## Mitochondrial import inner membrane translocase subunit TIM14 (dnj-21), Caenorhabditis elegans

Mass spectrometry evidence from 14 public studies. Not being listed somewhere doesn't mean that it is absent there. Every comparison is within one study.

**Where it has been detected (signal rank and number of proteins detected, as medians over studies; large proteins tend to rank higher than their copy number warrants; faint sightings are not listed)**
• whole body [#1700 of 5100 (5 studies, 1500 to 2300)]
• whole animal [#1900 of 5000 (3 studies, 1200 to 3700)]
• L4 larva [#2100 of 6000 (1 study)]
• whole organism [#1900 of 4500 (3 studies, 1800 to 2700)]
• young adult [#2900 of 5200 (2 studies, 2700 to 3100)]

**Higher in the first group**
• daf-2(e1370) vs wild type, both at day 15 of adulthood [whole adult C. elegans worms]: 3-fold (n=4)

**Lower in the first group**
• day 15 vs day 1 of adulthood, wild type [whole adult C. elegans worms]: 4.2-fold (n=4)